At5g05570 – Tomosyn, Arabidopsis thaliana

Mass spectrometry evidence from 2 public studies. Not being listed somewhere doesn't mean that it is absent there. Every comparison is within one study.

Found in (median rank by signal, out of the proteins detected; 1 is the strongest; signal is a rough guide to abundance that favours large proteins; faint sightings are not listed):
embryo; no. 810 of 1900 (1 study)

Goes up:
nitrogen starvation vs control with nitrogen [Arabidopsis thaliana Col-0 plants]: 2.5x (n=4)
nitrogen starvation vs control with nitrogen, in atg5 knockout [Arabidopsis thaliana plants]: 2.7x (n=4)
nitrogen starvation vs control with nitrogen, in atg7 knockout [Arabidopsis thaliana plants]: 2.3x (n=4)

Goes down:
carbon starvation vs control with carbon, in atg7 knockout [Arabidopsis thaliana plants]: 2.1x (n=4)